B4DEA8 cDNA FLJ56425, highly similar to Very-long-chain specific acyl-CoAdehydrogenase, mitochondrial in Homo sapiens

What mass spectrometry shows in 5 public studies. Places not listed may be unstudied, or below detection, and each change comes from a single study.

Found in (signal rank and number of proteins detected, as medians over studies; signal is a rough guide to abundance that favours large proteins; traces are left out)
  liver microtissues [no. 54 of 1300 (1 study)]
  coronary artery smooth muscle cells [no. 500 of 3600 (2 studies, 360 to 640)]
  mitral valve [no. 540 of 780 (1 study)]

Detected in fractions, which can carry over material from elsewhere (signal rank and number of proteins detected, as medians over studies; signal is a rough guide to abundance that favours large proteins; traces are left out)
  kidney tubulointerstitium, extracellular matrix-enriched fraction [no. 200 of 1500 (1 study)]
  glomerulus, extracellular matrix-enriched fraction [no. 180 of 1100 (1 study)]
  kidney organoids, cellular fraction [no. 680 of 4100 (1 study)]
  kidney organoids, extracellular matrix [no. 810 of 3500 (1 study)]